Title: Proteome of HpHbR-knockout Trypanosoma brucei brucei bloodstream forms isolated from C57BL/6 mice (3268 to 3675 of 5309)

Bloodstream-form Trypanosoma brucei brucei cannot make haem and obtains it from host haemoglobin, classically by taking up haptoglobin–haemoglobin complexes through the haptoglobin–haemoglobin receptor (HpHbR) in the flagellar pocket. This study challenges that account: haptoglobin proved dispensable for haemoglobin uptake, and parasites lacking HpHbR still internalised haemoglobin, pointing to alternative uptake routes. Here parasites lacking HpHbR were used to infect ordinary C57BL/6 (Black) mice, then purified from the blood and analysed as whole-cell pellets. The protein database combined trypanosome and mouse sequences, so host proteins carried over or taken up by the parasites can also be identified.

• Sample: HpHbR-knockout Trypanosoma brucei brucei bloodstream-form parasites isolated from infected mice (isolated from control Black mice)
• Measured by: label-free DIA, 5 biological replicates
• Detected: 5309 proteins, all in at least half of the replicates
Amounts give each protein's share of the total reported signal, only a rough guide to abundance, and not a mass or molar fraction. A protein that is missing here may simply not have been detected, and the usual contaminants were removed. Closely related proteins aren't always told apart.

Tb927.9.12090 (Putative death-receptor fusion protein (DUF2428), putative): 17 ppm; Tb11.v5.0433 (hypothetical protein, conserved): 17 ppm; Tb927.4.980 (actin, putative): 17 ppm; Tb927.8.6210 (phosphatidylinositol 3-kinase, putative): 17 ppm; Tb927.10.12870 (Basal body protein): 17 ppm; Tb927.8.2430 (hypothetical protein, conserved): 17 ppm; Tb927.11.8880 (tRNA threonylcarbamoyl adenosine modification protein, Sua5/YciO/YrdC/YwlC family, putative): 17 ppm; Tb927.4.1460 (Zn-finger in ubiquitin-hydrolases and other protein, putative): 17 ppm; Tb927.11.6970 (NADH-cytochrome b5 reductase-like protein): 17 ppm; Tb927.10.4920 (hypothetical protein, conserved): 17 ppm; Tb927.11.13960 (U6 snRNA-associated Sm-like protein LSm4p): 17 ppm; Tb927.7.970 (60S ribosomal export protein NMD3): 17 ppm; Tb927.10.13570 (RNA-binding protein, putative): 17 ppm; Tb927.11.13200 (LEM3 (ligand-effect modulator 3) family / CDC50 family, putative): 17 ppm; Tb927.11.13680 (hypothetical protein, conserved): 17 ppm; Tb927.10.13870 (tubulin tyrosine ligase protein, putative): 17 ppm; Tb927.11.1260 (copper-transporting ATPase-like protein, putative): 17 ppm; Tb927.7.1530 (2OG-Fe(II) oxygenase superfamily, putative): 17 ppm; Tb927.4.630 (MICOS complex subunit MIC34): 17 ppm; Tb927.10.13740 (flagellum attachment zone protein 35): 17 ppm; Tb927.11.8180 (hypothetical protein, conserved): 17 ppm; Tb927.9.10850 (Splicing factor 3B subunit 10 (SF3b10), putative): 17 ppm; Tb927.11.620 (Regulatory-associated protein of TOR1): 17 ppm; Gsn (Gelsolin) from Mus musculus: 17 ppm; Tb927.7.7160 (kinetoplastid-specific dual specificity phosphatase, putative): 17 ppm; Tb927.7.2800 (Prp18 domain containing protein, putative): 17 ppm; Tb927.11.11340 (gamma-tubulin complex component 3): 17 ppm; Tb927.4.5390 (serine/threonine-protein kinase NrkA): 17 ppm; Tb927.11.10870 (32 kDa ER-associated protein): 16 ppm.
Tb927.7.7500 (thymine-7-hydroxylase, putative): 16 ppm; Ighg2b (Immunoglobulin heavy constant gamma 2B) from Mus musculus: 16 ppm; Tb927.6.3350 (ATPase, putative): 16 ppm; Tb927.9.9300 (hypothetical protein, conserved): 16 ppm; Tb927.10.8090 (hypothetical protein, conserved): 16 ppm; Tb927.9.7020 (hypothetical protein, conserved): 16 ppm; Tb927.10.12230 (WD40 repeat-containing protein): 16 ppm; Tb927.11.12450 (Bardet-Biedl syndrome 8 protein): 16 ppm; Tb927.2.5250 (tubulin-tyrosine ligase, putative): 16 ppm; Tb927.11.16600 (exosome-associated protein 2): 16 ppm; Tb927.3.1600 (Mitochondrial import inner membrane translocase subunit 10): 16 ppm; Tb927.9.9720 (glucosidase II beta subunit-like protein, putative): 16 ppm; Tb05.5K5.160 (Uncharacterized protein) from Trypanosoma brucei: 16 ppm; Tb927.11.4630 (hypothetical protein, conserved): 16 ppm; Tb927.11.1700 (hypothetical protein, conserved): 16 ppm; Tb927.4.2500 (eukaryotic translation initiation factor 2-alpha kinase 2): 16 ppm; Tb927.2.2370 (Vps51/Vps67, putative): 16 ppm; Tb927.7.6580 (hypothetical protein): 16 ppm; Tb11.v5.0248 (pre-mRNA splicing factor ATP-dependent RNA helicase, putative): 16 ppm; Tb927.3.4990 (oxidoreductase, putative): 16 ppm; Tb927.10.13030 (cysteine peptidase, Clan CA, family C2, putative): 16 ppm; Tb927.4.2470 (hypothetical protein, conserved): 16 ppm; Tb927.8.6790 (hypothetical protein, conserved): 16 ppm; Tb927.11.8800 (hypothetical protein, conserved): 16 ppm; Tb927.9.13040 (hypothetical protein, conserved): 16 ppm; Tb927.8.2810 (5'-3' exoribonuclease C): 16 ppm; Tb927.10.7210 (Flagellum attachment zone protein 17): 16 ppm; Tb927.8.7580 (RING-variant domain containing protein, putative): 16 ppm; Tb927.6.3980 (hypothetical protein, conserved): 16 ppm.
Tb927.3.2700 (hypothetical protein, conserved): 16 ppm; Tb927.10.12850 (ttaggg binding factor): 16 ppm; Tb11.v5.0164 (Trm112p-like protein, putative): 16 ppm; Tb927.11.16590 (RNA-binding protein, putative): 16 ppm; Tb927.3.2120 (hypothetical protein, conserved): 16 ppm; Tb927.7.5610 (hypothetical protein, conserved): 16 ppm; Tb927.10.7050 (Chromatin assembly factor 1 subunit B): 16 ppm; Tb927.4.640 (GRIP domain containing protein, putative): 16 ppm; Tb927.10.4820 (hypothetical protein, conserved): 16 ppm; Tb927.3.5460 (RNA-binding protein, putative): 16 ppm; Tb927.3.3160 (Nuclear poly(A) polymerase 1): 16 ppm; Tb927.10.14590 (Protein of unknown function (DUF1279), putative): 16 ppm; Tb927.3.1850 (CMGC/MAPK protein kinase, putative): 16 ppm; Tb927.11.15460 (ATP-dependent DEAD/H RNA helicase, putative): 16 ppm; Tb927.2.3480 (transcription elongation factor s-II, putative): 16 ppm; Tb927.8.3280 (Beta-lactamase superfamily domain containing protein, putative): 16 ppm; Tb927.9.5700 (hypothetical protein, conserved): 16 ppm; Tb927.3.2810 (hypothetical protein, conserved): 16 ppm; Tb927.9.4360 (RNA-editing ligase 1, mitochondrial): 16 ppm; Tb927.9.14230 (hypothetical protein, conserved): 16 ppm; Tb927.8.670 (hypothetical protein, conserved): 16 ppm; Tb927.11.16490 (Methyltransferase-associated protein): 16 ppm; Tb927.9.3080 (hypothetical protein, conserved): 16 ppm; Tb927.11.3340 (RNA-binding protein 34, putative): 16 ppm; Tb927.11.11860 (leucine-rich repeat protein (LRRP), putative): 16 ppm; Tb927.11.15580 (TFIIF-like transcription factor subunit 2): 16 ppm; Tb927.4.5100 (Endoplasmic Reticulum-Golgi Intermediate Compartment (ERGIC)/Endoplasmic reticulum vesicle transporter, putative): 16 ppm; Tb927.4.670 (conserved protein, unknown function): 16 ppm; Tb927.11.280 (hypothetical protein, conserved): 16 ppm.
Tb927.10.5580 (hypothetical protein, conserved): 16 ppm; Tb927.1.4040 (MINDY4 N-terminal dimerisation domain-containing protein) from Trypanosoma brucei: 16 ppm; Tb927.11.11150 (U5 snRNP-specific 40 kDa protein): 16 ppm; Tb927.3.1910 (Histone RNA hairpin-binding protein RNA-binding domain containing protein, putative): 16 ppm; Tb927.8.3490 (Gryzun, putative trafficking through Golgi, putative): 16 ppm; Tb927.7.3710 (hypothetical protein, conserved): 16 ppm; Tb927.11.9230 (hypothetical protein, conserved): 16 ppm; Tb927.8.640 (Dpy-30 motif containing protein, putative): 16 ppm; Tb927.11.16630 (major facilitator superfamily, putative): 16 ppm; Tb927.4.1170 (ankyrin, putative): 16 ppm; Tb927.11.6660 (kDNA-linked TEX-like protein): 16 ppm; Tb927.10.4520 (6-phosphofructo-2-kinase/fructose-2,6-bisphosphatas, putative): 16 ppm; Tb927.8.1320 (hypothetical protein, conserved): 16 ppm; Tb927.10.14660 (hypothetical protein, conserved): 16 ppm; Tb927.7.530 (FYVE zinc finger, putative): 16 ppm; Tb927.11.13870 (uncharacterized protein, PH0010 family/AmmeMemoRadiSam system protein A, putative): 16 ppm; Tb927.8.6930 (serine/threonine-protein kinase NRKB, putative): 16 ppm; Tb927.11.14580 (Bifunctional Monophosphate RNA Kinase/RNA guanylyltransferase): 16 ppm; Tb927.6.4010 (Translation machinery associated TMA7, putative): 16 ppm; Tb927.8.5130 (Present in the outer mitochondrial membrane proteome 41): 16 ppm; Tb927.1.2580 (exosome-associated protein 1): 16 ppm; Tb927.9.15030 (DNA polymerase epsilon subunit B, putative): 16 ppm; Tb927.4.2120 (WD40 repeat-containing protein): 16 ppm; Tb927.11.540 (ABC transporter, mitochondrial, putative): 16 ppm; Tb927.10.11340 (hypothetical protein, conserved): 16 ppm; Tb927.11.10620 (hypothetical protein, conserved): 15 ppm; Tb927.1.3150 (Uncharacterized protein) from Trypanosoma brucei: 15 ppm; Tb927.4.3140 (Ribosome maturation protein SDO1): 15 ppm; Tb927.3.1480 (hypothetical protein, conserved): 15 ppm.
Tb927.8.6460 (kinase binding protein CGI-121, putative): 15 ppm; Tb11.v5.0539 (Bardet-Biedl syndrome 4 protein, putative): 15 ppm; Tb927.8.6250 (Nucleoporin NUP76): 15 ppm; Tb927.10.14170 (aquaglyceroporin 2): 15 ppm; Tb927.10.4100 (hypothetical protein, conserved): 15 ppm; Tb927.9.8240 (hypothetical protein, conserved): 15 ppm; Tb927.7.2730 (leucine-rich repeat protein (LRRP), putative): 15 ppm; Tb927.7.4040 (hypothetical protein, conserved): 15 ppm; Tb927.10.3540 (DNA-directed RNA polymerase I subunit RPA31): 15 ppm; Tb927.3.5040 (hypothetical protein, conserved): 15 ppm; Tb927.6.2900 (deoxynucleoside triphosphate triphosphohydrolase HD82): 15 ppm; Tb927.10.2750 (deoxyhypusine synthase): 15 ppm; Tb927.5.1580 (zinc finger CCCH domain containing protein 13): 15 ppm; Tb927.3.4940 (5-histidylcysteine sulfoxide synthase, putative): 15 ppm; Tb927.11.13760 (hypothetical protein, conserved): 15 ppm; Tb927.6.750 (kinetoplastid-specific phospho-protein phosphatase, putative): 15 ppm; Tb927.5.670 (hypothetical protein, conserved): 15 ppm; Tb11.v5.0667 (poly(A) polymerase, putative): 15 ppm; Tb927.3.4410 (pre-RNA processing PIH1/Nop17, putative): 15 ppm; Tb927.11.2830 (hypothetical protein, conserved): 15 ppm; Tb927.3.2410 (Peroxisome biogenesis factor 10): 15 ppm; Tb927.3.3520 (Present in the outer mitochondrial membrane proteome 25): 15 ppm; Tb927.11.7475 (AN1-like Zinc finger containing protein, putative): 15 ppm; Tb927.2.5230 (CAMK family pseudokinase, putative): 15 ppm; Tb927.11.6340 (PUB domain containing protein, putative): 15 ppm; Tb927.1.4250 (promoter binding protein 1) from Trypanosoma brucei: 15 ppm; Tb927.10.14730 (chaperone protein DnaJ, putative): 15 ppm; Tb927.8.6130 (hypothetical protein, conserved): 15 ppm; Tb927.3.2430 (Alsin, putative): 15 ppm.
Tb927.10.11930 (beta-D-hydroxybutyrate dehydrogenase): 15 ppm; Tb927.10.8860 (hypothetical protein, conserved): 15 ppm; Tb927.11.12250 (DNA replication licensing factor MCM4): 15 ppm; Tb927.11.11260 (hypothetical protein, conserved): 15 ppm; Tb927.6.3610 (SET domain protein 17): 15 ppm; Tb927.11.12090 (endonuclease III, putative): 15 ppm; Tb927.11.11410 (trans-sialidase, putative): 15 ppm; Tb927.8.2150 (hypothetical protein, conserved): 15 ppm; Tb927.10.6580 (EF-hand domain pair, putative): 15 ppm; Tb927.1.2750 (Uncharacterized protein) from Trypanosoma brucei: 15 ppm; Tb927.6.4360 (hypothetical protein, conserved): 15 ppm; Tb927.3.1340 (Nuclear cap-binding protein subunit 66): 15 ppm; Tb927.8.6680 (clathrin assembly sigma-adaptin protein 3, putative): 15 ppm; Tb927.6.2850 (ESAG8-associated protein, putative): 15 ppm; Tb927.11.7330 (hypothetical protein, conserved): 15 ppm; Tb927.7.3130 (Basalin): 15 ppm; Tb927.11.11610 (Cactus-binding C-terminus of cactin protein, putative): 15 ppm; Tb927.8.3520 (hypothetical protein, conserved): 15 ppm; Tb927.11.9510 (nucleic acid binding protein, putative): 15 ppm; Tb927.3.5150 (exonuclease, putative): 15 ppm; Tb927.8.4760 (kinetoplastid kinetochore protein 20): 15 ppm; Tb927.10.5870 (Flagellum attachment zone protein 25): 15 ppm; Tb927.4.4560 (hypothetical protein, conserved): 15 ppm; Tb927.6.3810 (hypothetical protein, conserved): 15 ppm; Tb927.2.4720 (dolichyl-P-Man:GDP-Man7GlcNAc2-PP-dolichyl alpha-1,6-mannosyltransferase, putative): 15 ppm; Tb927.3.1230 (Dicer-like protein 2): 15 ppm; Tb10.v4.0034 (SAP domain containing protein, putative): 15 ppm; Tb11.v5.0295 (retrotransposon hot spot (RHS) protein, putative): 15 ppm; Tb927.1.4780 (Alpha/beta hydrolase domain-containing protein) from Trypanosoma brucei: 15 ppm.
Tb927.11.9810 (NUDIX hydrolase 3, putative): 15 ppm; Tb927.10.15810 (Fcf1, putative): 15 ppm; Tb927.11.290 (Phosphatase and tensin homolog, putative): 15 ppm; Tb927.7.3400 (MORN repeat, putative): 15 ppm; Tb927.9.12780 (Leucine carboxyl methyltransferase/Cupin-like domain containing protein, putative): 15 ppm; Tb927.7.2250 (carnitine O-palmitoyltransferase II, putative): 15 ppm; Tb05.5K5.220 (Uncharacterized protein) from Trypanosoma brucei: 15 ppm; Tb927.11.2100 (Divergent AAA domain containing protein, putative): 15 ppm; Tb927.9.15040 (DTW domain containing protein, putative): 15 ppm; Tb927.7.3060 (Tripartite Attachment Complex Protein 42): 15 ppm; Tb927.7.1680 (Uncharacterised conserved protein (DUF2305), putative): 15 ppm; Tb927.11.7570 (ATP-grasp domain containing protein, putative): 15 ppm; Tb927.11.14760 (Clustered mitochondria/Translation initiation factor eIF3 subunit 135, putative): 15 ppm; Tb927.11.12950 (ras-like small GTPase, putative): 15 ppm; Tb11.v5.0828 (hypothetical protein, conserved): 15 ppm; Tb927.11.11700 (nucleotidyl transferase, putative): 15 ppm; Tb927.11.2940 (hypothetical protein, conserved): 15 ppm; Tb927.7.1230 (hypothetical protein, conserved): 15 ppm; Tb927.11.5430 (DNA repair and recombination protein RAD54, putative): 14 ppm; Apob (Apolipoprotein B-100) from Mus musculus: 14 ppm; Tb927.6.140 (retrotransposon hot spot protein 5 (RHS5), putative): 14 ppm; Tb927.10.6750 (Plasma-membrane choline transporter, putative): 14 ppm; Tb927.10.6240 (ras-like small GTPase, putative): 14 ppm; Tb927.1.3010 (RNA-editing substrate binding complex protein RESC18) from Trypanosoma brucei: 14 ppm; Tb927.8.5240 (Domain of unknown function DUF221, putative): 14 ppm; Tb11.v5.1026 (procyclin-associated gene 2-like protein, putative): 14 ppm; Tb927.6.1650 (single strand-specific nuclease, putative): 14 ppm; Tb927.10.2320 (Nucleoporin NUP41): 14 ppm; Tb927.8.870 (CAMK/CAMKL family protein kinase, putative): 14 ppm.
Tb927.10.5540 (hypothetical protein, conserved): 14 ppm; Tb927.7.5310 (YEATS family, putative): 14 ppm; Tb927.11.12430 (cell division cycle phosphatase 14, putative): 14 ppm; Tb927.7.2130 (Uncharacterized conserved protein (DUF2036), putative): 14 ppm; Tb11.v5.0213 (variant surface protein (VSG), putative) from Trypanosoma brucei: 14 ppm; Tb927.10.10620 (hypothetical protein, conserved): 14 ppm; Tb927.11.600 (mitochondrial ATP synthase subunit e): 14 ppm; Tb927.9.10580 (3-demethylubiquinone-9 3-methyltransferase, putative): 14 ppm; Tb927.11.16370 (SHQ1 protein, putative): 14 ppm; Tb927.11.12050 (tetratricopeptide repeat, putative): 14 ppm; Tb927.11.5150 (hypothetical protein, conserved): 14 ppm; Tb927.11.6690 (NEK family Serine/threonine-protein kinase, putative): 14 ppm; Tb927.11.4960 (transcription elongation factor s-II, putative): 14 ppm; Tb927.7.3050 (Mitochondrial SSU ribosomal protein, putative): 14 ppm; Tb927.4.1310 (ZFP family member, putative): 14 ppm; Tb927.10.7700 (ATP-binding cassette protein subfamily G): 14 ppm; Tb927.4.4350 (emp24/gp25L/p24 family/GOLD, putative): 14 ppm; Tb927.11.7130 (hypothetical protein, conserved): 14 ppm; Tb927.8.6830 (kinesin, putative): 14 ppm; Actb/Actg1 (Actin, cytoplasmic 1) from Mus musculus: 14 ppm; Tb927.9.1530 (hypothetical protein, conserved): 14 ppm; Tb927.8.2560 (spliceosomal U5 snRNP-specific protein, putative): 14 ppm; Tb927.1.5170 (variant surface glycoprotein (VSG)-related, putative) from Trypanosoma brucei: 14 ppm; Tb927.11.11840 (chromoshadow protein 1): 14 ppm; Tb927.6.1270 (PITH domain-containing protein): 14 ppm; Tb927.9.2670 (Engulfment and cell motility domain-containing protein): 14 ppm; Tb927.4.2200 (Sec7 domain containing protein, putative): 14 ppm; Tb11.v5.0273 (hypothetical protein, conserved): 14 ppm; Tb927.11.8140 (ER lumen retaining receptor protein, putative): 14 ppm.
Tb927.10.13830 (Presequence translocase-associated motor 27): 14 ppm; Tb927.11.7220 (neurobeachin/beige protein, putative): 14 ppm; Tb927.9.8210 (Peptide deformylase 2): 14 ppm; Tb927.3.2820 (TFIIF-stimulated CTD phosphatase, putative): 14 ppm; Tb927.11.8220 (aurora B kinase): 14 ppm; Tb927.11.8700 (hypothetical protein, conserved): 14 ppm; Tb927.8.5990 (NLE (NUC135) domain/WD domain, G-beta repeat, putative): 14 ppm; Tb927.1.3670 (expression site-associated gene 8 (ESAG8) protein, putative) from Trypanosoma brucei: 14 ppm; Tb927.6.2400 (Gamma-tubulin complex component 4): 14 ppm; Cacna1g (Voltage-dependent T-type calcium channel subunit alpha) from Mus musculus: 14 ppm; Tb927.11.9620 (hypothetical protein, conserved): 14 ppm; Tb927.9.13360 (ubiquitin-protein ligase, putative): 14 ppm; Tb927.11.6620 (Nucleolar protein 47): 14 ppm; Tb927.11.12670 (Methyltransferase TYW3, putative): 14 ppm; Tb927.10.10180 (Miro-like protein, putative): 14 ppm; Tb927.8.8200 (Flagellar-associated protein 59, putative): 14 ppm; Tb927.3.1580 (hypothetical protein, conserved): 14 ppm; Tb927.7.7290 (COG4 transport protein, putative) from Trypanosoma brucei: 14 ppm; Tb927.10.7960 (hypothetical protein, conserved): 14 ppm; Tb927.10.2910 (splicing factor PTSR1 interacting protein): 14 ppm; Tb927.11.4690 (mitochondrial DNA polymerase I protein B): 14 ppm; Tb927.7.5530 (hypothetical protein, conserved): 14 ppm; Tb11.v5.0436 (Leucine Rich Repeat, putative) from Trypanosoma brucei: 14 ppm; Tb927.7.6450 (tRNA-dihydrouridine synthase 3, putative): 14 ppm; Tb927.7.7260 (kinesin, putative): 14 ppm; Tb927.3.1980 (hypothetical protein, conserved): 14 ppm; Tb927.11.2040 (STE/STE11 serine/threonine-protein kinase, putative): 14 ppm; Tb927.8.3820 (Stress granule protein): 14 ppm; Tb927.3.5270 (DNA-directed RNA polymerases II subunit, putative): 14 ppm.
Tb927.10.3430 (hypothetical protein, conserved): 14 ppm; Tb927.1.2770 (Ubiquitin-like domain-containing protein) from Trypanosoma brucei: 14 ppm; Tb927.8.3500 (mms19 nucleotide excision repair protein homolog): 14 ppm; Tb927.11.2190 (MICOS complex subunit MIC10-2): 14 ppm; Tb927.10.640 (arginine N-methyltransferase, type II): 14 ppm; Tb927.6.5090 (hypothetical protein, conserved): 14 ppm; Tb927.11.11490 (2,3-bisphosphoglycerate-independent phosphoglycerate mutase-like protein, putative): 14 ppm; Tb927.11.13310 (hypothetical protein, conserved): 14 ppm; Tb927.11.15520 (hypothetical protein, conserved): 14 ppm; Tb927.10.5600 (hypothetical protein, conserved): 14 ppm; Tb927.1.1990 (Pre-mRNA-splicing factor 38, putative) from Trypanosoma brucei: 14 ppm; Tb927.11.5770 (hypothetical protein, conserved): 14 ppm; Tb927.11.2970 (hypothetical protein, conserved): 14 ppm; Tb927.5.4270 (ATP-dependent DEAD/H RNA helicase, putative): 14 ppm; Tb927.11.2030 (hypothetical protein, conserved): 14 ppm; Tb927.3.5250 (Zinc finger CCCH domain-containing protein 8): 14 ppm; Tb927.6.1610 (ribosomal RNA adenine dimethylase family protein, conserved): 14 ppm; Tb927.4.2390 (ATP-dependent RNA helicase, putative): 14 ppm; Tb11.v5.0746 (tatD related deoxyribonuclease, putative): 14 ppm; Tb927.9.14130 (hypothetical protein, conserved): 14 ppm; Tb927.10.10070 (WD40 repeat-containing protein): 14 ppm; Tb927.3.5330 (centaurin beta 5): 14 ppm; Tb927.11.2530 (Mitochondrial SSU ribosomal protein, putative): 14 ppm; Tb927.10.13330 (paraflagellar rod component, putative): 13 ppm; Tb927.11.16070 (TFIIH basal transcription factor subunit): 13 ppm; Tb927.7.6650 (Colon cancer-associated protein Mic1-like, putative): 13 ppm; Tb927.5.2310 (Phosphorylated CTD interacting factor 1 WW domain containing protein, putative): 13 ppm; Tb927.1.3230 (cell division cycle protein, putative) from Trypanosoma brucei: 13 ppm; Tb927.6.1180 (transition fibre kinetoplastid-specific protein 1): 13 ppm.
Tb927.11.1930 (ubiquitin carboxyl-terminal hydrolase, putative): 13 ppm; Tb927.7.7330 (NADH dehydrogenase (ubiquinone) 1 alpha subcomplex subunit, putative): 13 ppm; Tb927.7.1500 (Cytosolic Fe-S cluster assembly factor CFD1, putative): 13 ppm; Tb927.10.9670 (ADP-ribosylation factor family, putative): 13 ppm; Mug1 (Murinoglobulin-1) from Mus musculus: 13 ppm; Tb927.4.2710 (ubiquitin-conjugating enzyme E2, putative): 13 ppm; Tb927.6.3790 (valosin-containing protein homolog, putative, AAA ATPase): 13 ppm; Tb927.11.11350 (ATPase, putative): 13 ppm; Tb927.11.1400 (hypothetical protein, conserved): 13 ppm; Tb927.6.4070 (hypothetical protein, conserved): 13 ppm; Tb927.10.5510 (endonuclease/exonuclease/phosphatase, putative): 13 ppm; Tb927.1.610 (Uncharacterized protein) from Trypanosoma brucei: 13 ppm; Tb927.1.3280 (septum formation protein MAF homologue, putative) from Trypanosoma brucei: 13 ppm; Tb927.9.5900 (glutamate dehydrogenase): 13 ppm; Tb927.10.460 (NIMA-related protein kinase): 13 ppm; Tb927.11.10730 (SWI/SNF-related helicase, putative): 13 ppm; Tb927.11.3540 (hypothetical protein, conserved): 13 ppm; Tb927.4.5130 (KH domain/Domain of unknown function (DUF1771)/Smr domain containing protein, putative): 13 ppm; Tb927.11.13070 (O-phosphoseryl-tRNA(Sec) selenium transferase, putative): 13 ppm; Tb927.10.6690 (protein tyrosine phosphatase 1): 13 ppm; Tb927.8.2840 (hypothetical protein, conserved): 13 ppm; Tb927.6.4170 (hypothetical protein, conserved): 13 ppm; Tb927.9.3000 (cytidine deaminase): 13 ppm; Tb927.5.3620 (kinetoplastid-specific dual specificity phosphatase, putative): 13 ppm; Cfb (Complement factor B) from Mus musculus: 13 ppm; Tb927.1.3860 (Uncharacterized protein) from Trypanosoma brucei: 13 ppm; Tb927.9.13770 (proteasome complex subunit Rpn13 ubiquitin receptor, putative): 13 ppm; Tb927.4.3420 (wee1-like protein kinase): 13 ppm; Tb11.v5.0147 (Calponin homology (CH) domain containing protein, putative): 13 ppm.
Tb927.1.4650 (cyclin-like F-box protein 2) from Trypanosoma brucei: 13 ppm; Tb927.5.1860 (hypothetical protein, conserved): 13 ppm; Tb927.7.2480 (Parvulin 42): 13 ppm; Tb927.6.2190 (hypothetical protein, conserved): 13 ppm; Tb927.11.2590 (Flagellum attachment zone protein 12): 13 ppm; Tb927.10.7310 (terminal uridylyltransferase 3, putative): 13 ppm; Tb927.11.4500 (hypothetical protein, conserved): 13 ppm; Tb927.1.1770 (Dithiol glutaredoxin 2) from Trypanosoma brucei: 13 ppm; Tb927.5.640 (neuraminidase, putative, trans-sialidase, putative): 13 ppm; Tb927.10.12800 (Zinc finger CCCH domain-containing protein 38): 13 ppm; Tb927.10.13190 (actin-related protein 2/3 complex subunit 1, putative): 13 ppm; Tb927.7.3610 (hypothetical protein, conserved): 13 ppm; Tb927.10.10090 (Component of motile flagella 14): 13 ppm; Tb927.9.5350 (actin related protein 3, putative): 13 ppm; Tb927.8.5650 (hypothetical protein, conserved): 13 ppm; Tb927.2.4990 (hypothetical protein, conserved): 13 ppm; Tb927.10.630 (hypothetical protein, conserved): 13 ppm; Tb927.9.9120 (tRNA (guanine-N(7)-)-methyltransferase, putative, methyltransferase, putative): 13 ppm; Tb927.5.2370 (hydrolase, alpha/beta fold family, putative): 13 ppm; Tb05.5K5.90 (BAC from homologous region on chr5, dynein light chain, putative): 13 ppm; Hrg (Histidine-rich glycoprotein) from Mus musculus: 13 ppm; Rock2 (Rho-associated protein kinase 2) from Mus musculus: 13 ppm; Tb927.8.3610 (AKAP7 2'5' RNA ligase-like domain containing protein, putative): 13 ppm; Tb927.9.7250 (hypothetical protein, conserved): 13 ppm; Tb927.10.8590 (flagellum transition zone component): 13 ppm; Tb927.4.5120 (hypothetical protein, conserved): 13 ppm; Tb927.11.9560 (oxidoreductase, putative): 13 ppm; Tb927.11.2210 (diacylglycerol acyltransferase, putative): 13 ppm; Tb927.11.16140 (DNA replication licensing factor MCM7): 13 ppm.
Tb927.9.4000 (hypothetical protein, conserved): 13 ppm; Tb927.3.5400 (serine/threonine protein kinase RIO1, putative): 13 ppm; Tb11.v5.0237 (hypothetical protein, conserved): 13 ppm; Tb927.11.12910 (prefoldin subunit, putative): 13 ppm; Tb927.11.1450 (2-oxoglutarate dehydrogenase E1 component, putative): 13 ppm; Tb927.11.11470 (kinetoplast ribosomal PPR-repeat containing protein 14): 13 ppm; Tb927.6.4830 (MIZ/SP-RING zinc finger, putative): 13 ppm; Tb927.11.13700 (Basal body protein): 13 ppm; Tb927.3.3590 (U3 small nucleolar ribonucleoprotein protein MPP10, putative): 13 ppm; Tb927.3.3440 (phytanoyl-CoA dioxygenase (PhyH), putative): 13 ppm; Tb927.5.1960 (hypothetical protein, conserved): 13 ppm; Tb927.3.4760 (dynamin-like protein 2): 13 ppm; Tb927.11.14080 (cyclin 2): 13 ppm; Tb927.10.3000 (Orofaciodigital syndrome 1-like protein, putative): 13 ppm; Tb927.4.3360 (hypothetical protein, conserved): 13 ppm; Tb11.v5.0262 (hypothetical protein, conserved): 13 ppm; Tb927.7.2110 (kinetoplastid kinetochore protein 11): 13 ppm; Tb927.8.8050 (Nucleoporin NUP75): 13 ppm; Tb927.11.7702 (U6 snRNA-associated Sm-like protein LSm5): 13 ppm; Tb927.8.4850 (hypothetical protein, conserved): 13 ppm; Tb927.4.2890 (hypothetical protein, conserved): 13 ppm; Tb927.11.13930 (U3 small nucleolar ribonucleoprotein protein IMP3, putative): 13 ppm; Tb11.v5.0674 (protein phosphatase 2A regulatory subunit, putative): 13 ppm; Tb927.9.9270 (hypothetical protein, conserved): 13 ppm; Tb927.5.1940 (hypothetical protein, conserved): 13 ppm; Tb927.11.1590 (hypothetical protein, conserved): 13 ppm; Tb927.2.2360 (Ankyrin repeats (3 copies)/Zinc finger, C3HC4 type (RING finger), putative): 13 ppm; Tb927.1.5060 (variant surface glycoprotein (VSG)-related, putative) from Trypanosoma brucei: 13 ppm; Tb927.11.16360 (WD repeat-containing protein 82, putative): 12 ppm.
Tb927.7.7080 (Mitoribosomal SSU assembly factor 19): 12 ppm; Tb927.9.15470 (kinetoplastid-specific kinesin, group 2): 12 ppm; Tb927.3.4060 (asparagine synthetase domain-containing protein 1): 12 ppm; Tb927.10.9445 (hypothetical protein): 12 ppm; Tb927.2.1740 (hypothetical protein, conserved): 12 ppm; Tb927.8.680 (Uncharacterized protein Tb927.8.680, mitochondrial) from Trypanosoma brucei: 12 ppm; Tb927.11.2600 (hypothetical protein, conserved): 12 ppm; Tb927.3.1550 (Rab3 GTPase-activating protein catalytic subunit, putative): 12 ppm; Tb927.8.1280 (hypothetical protein, conserved): 12 ppm; Tb11.v5.0809 (TPR repeat, putative): 12 ppm; Tb927.9.10500 (HAD hydrolase, TIGR01456 family/HAD hydrolase, family IIA, putative): 12 ppm; Tb927.11.1040 (TFIIF-like transcription factor subunit 1): 12 ppm; Tb927.11.10280 (metallo-peptidase, Clan MC, Family M14, putative): 12 ppm; Tb11.v5.0574 (Organic solute transport protein 1, putative): 12 ppm; Tb927.9.13100 (ankyrin repeat protein, putative): 12 ppm; Tb927.9.5620 (hypothetical protein, conserved): 12 ppm; Tb927.8.3010 (hook complex protein, conserved): 12 ppm; Tb927.2.3730 (hypothetical protein, conserved): 12 ppm; Tb927.11.13550 (F-box protein, putative): 12 ppm; Tb927.10.13240 (hypothetical protein, conserved): 12 ppm; Tb927.11.9940 (hypothetical protein, conserved): 12 ppm; Tb927.8.1770 (hypothetical protein, conserved): 12 ppm; Tb927.7.1240 (Sphingosine kinase): 12 ppm; Tb927.8.5910 (hypothetical protein): 12 ppm; Tb927.7.1650 (hypothetical protein, conserved): 12 ppm; Tb927.3.3460 (succinate dehydrogenase flavoprotein subunit, putative): 12 ppm; Tb927.10.9780 (ATP-dependent DEAD/H RNA helicase, putative): 12 ppm; Tb927.11.13220 (phospholipid:diacylglycerol acyltransferase-like protein): 12 ppm; Tb927.10.800 (hypothetical protein, conserved): 12 ppm.
Tb927.5.3860 (tubulin tyrosine ligase, putative): 12 ppm; Tb927.6.2050 (Ribosome biogenesis regulatory protein RRS1): 12 ppm.